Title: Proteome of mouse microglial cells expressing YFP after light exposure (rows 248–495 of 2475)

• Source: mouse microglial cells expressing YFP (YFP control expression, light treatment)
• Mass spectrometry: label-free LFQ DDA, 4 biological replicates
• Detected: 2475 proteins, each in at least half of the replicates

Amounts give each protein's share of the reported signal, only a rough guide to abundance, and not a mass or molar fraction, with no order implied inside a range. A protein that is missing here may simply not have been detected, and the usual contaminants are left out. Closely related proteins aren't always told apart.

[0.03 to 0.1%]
Abce1; Abcf1; Acadl; Aco2; Acod1; Acot7; Actn1; Actr2; Actr3; Adh5; Adsl; Aifm1; Akr1b1; Aldh2; Anp32b; Anxa4; Anxa6; Arl8b; Arpc2; Asns; Ate1; Atic.
Atp2a2; Atp5f1c; Atp5mf; Atp5pb; Atp6v0d1; Atp6v1b2; Atp6v1h; Bax; Baz1a; Blmh; Blvra; Brix1; Bzw1; C1qbp; Cand1; Capza2; Cbx3; Cbx5; Cct7; Cd68; Cdk1; Chd4.
Cndp2; Coro1c; Cox4i1; Cse1l; Ctsd; Cycs; Cyrib; Dars1; Ddost; Ddx18; Ddx24; Ddx39b; Ddx3x/D1Pas1; Ddx5; Degs1; Dek; Dhx15; Dhx9; Dld; Dpysl2; Dstn; Dync1h1.
Dynll2; Ebna1bp2; Eef1b; Eif3a; Eif3e; Eif3g; Eif3h; Eif3i; Eif3l; Eif3m; Eif4a3; Eif4b; Eif4g1; Eif5b; Eif6; Emb; Eprs1; Etf1; Etfa; Fbl; Fdps; Fermt3.
Fkbp1a; Fkbp4; G3bp1; Gars1; Gart; Gnai2; Gnb2; Got1; Gspt1; Gstp1; Gtpbp4; Hat1; Hectd1; Hk2; Hnrnpab; Hnrnpk; Hnrnpm; Hprt1; Hsd17b12; Hspa4; Hspe1; Idh2.
Impdh2; Ipo5; Ipo7; Iqgap1; Kars1; Lamp2; Lbr; Lyar; Mapre2; Mat2a; Matr3; Mcm2; Mcm3; Mcm5; Mdh1; Metap2; Mfge8; Mif; Mrto4; Mtap; Mtch2; Mtdh.
Mthfd1; Nap1l1; Nifk; Nip7; Nolc1; Nono; Npepps; Oasl1; Oxct1; Pabpc1; Pafah1b1; Park7; Parp1; Pcbp1; Pcbp2; Pfkp; Phb1; Plin3; Por; Ppib; Ppp2ca/Ppp2cb; Ppp2r1a.
Ppp2r2a; Prdx2; Prmt1; Prpf19; Prps1; Psip1; Psma2; Psma3; Psma5; Psma6; Psma7; Psmb1; Psmb3; Psmb4; Psmb6; Psmc1; Psmd1; Psmd12; Psmd13; Psmd3; Ptges3; Rab10.
Rab14; Rab5c; Rab7a; Raly; Ranbp1; Rap1b; Rbbp7; Rnh1; Rnps1; Rpl12; Rplp1; Rplp2; Rpn1; Rpn2; Rpp30; Rps10; Rps12; Rps13; Rps20; Rrbp1; Rtn3; Rtn4.
Scamp1; Sdad1; Sdha; Sec13; Sfpq; Shmt2; Snrnp70; Snrpd1; Snrpd3; Snrpe; Sord; Spcs2; Srbd1; Srm; Srrm1; Srsf6; Ssr4; Ssrp1; St13; Strap; Sub1; Supt16h.
Syncrip; Tagln2; Taldo1; Tardbp; Tars1; Tcof1; Tecr; Thrap3; Tmed2; Tmsb10; Top1; Tpt1; Tufm; Txn; Txnrd1; U2af1/U2af1l4; U2af2; Uba1; Ube2l3; Uqcr10; Uqcrc2; Vars1.
Vat1; Vdac3; Vps35; Wdr12; Xpo1; Ywhaq.